## Fatty acids in spinal cord of female C57BL/6J mice on a low-fat diet

Adult female C57BL/6J mice were fed a low-fat diet for seven weeks, and their spinal cord tissue was analysed with a targeted LC-MS/MS fatty acid panel. The low-fat diet serves as the reference diet in a study comparing high-fat, high-fat high-sucrose and ketogenic diets. That study asks whether dietary fat can support myelin repair after contusion injury of the lumbosacral cord. The study describes both injured and uninjured animals, and it does not say which these samples came from.

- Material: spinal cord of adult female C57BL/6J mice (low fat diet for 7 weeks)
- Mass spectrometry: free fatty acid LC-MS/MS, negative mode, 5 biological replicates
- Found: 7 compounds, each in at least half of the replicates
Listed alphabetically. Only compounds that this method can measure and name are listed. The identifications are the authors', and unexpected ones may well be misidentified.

Arachidonic acid; DHA; EPA; Linoleic acid; Oleic acid; Palmitic acid; Stearic acid.

The seven fatty acids listed come from a targeted free fatty acid panel, not a survey of all lipids. They cover saturated (palmitic, stearic), monounsaturated (oleic), omega-6 (linoleic, arachidonic) and omega-3 (EPA, DHA) species.